== LOC100272829 Cysteine synthase in Zea mays ==

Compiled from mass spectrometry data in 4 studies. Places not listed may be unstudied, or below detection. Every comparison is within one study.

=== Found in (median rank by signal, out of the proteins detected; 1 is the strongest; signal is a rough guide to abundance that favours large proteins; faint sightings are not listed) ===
- root: no. 230 of 3100 (2 studies, 170 to 280)
- leaf: no. 270 of 1400 (2 studies, 230 to 300)

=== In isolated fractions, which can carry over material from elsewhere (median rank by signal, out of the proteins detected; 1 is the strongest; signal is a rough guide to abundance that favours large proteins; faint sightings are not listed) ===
- root, soluble fraction: no. 250 of 1100 (1 study)

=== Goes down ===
- PEG osmotic stress vs control in tolerant line — leaves of popcorn maize seedlings of the osmotic-tolerant inbred line 1824-2 — 1.9x (n=3)
- PEG osmotic stress vs control in sensitive line — leaves of popcorn maize seedlings of the osmotic-sensitive inbred line 1877-3 — 2.9x (n=3)
- low nitrogen (10% N) vs high nitrogen (100% N) — roots of popcorn inbred line P2 (high nitrogen use efficiency) at V6 stage — 2.2x (n=3)
- low nitrogen (10% N) vs high nitrogen (100% N) — roots of popcorn inbred line L80 (low nitrogen use efficiency) at V6 stage — quantified only in L80 high N (n=3)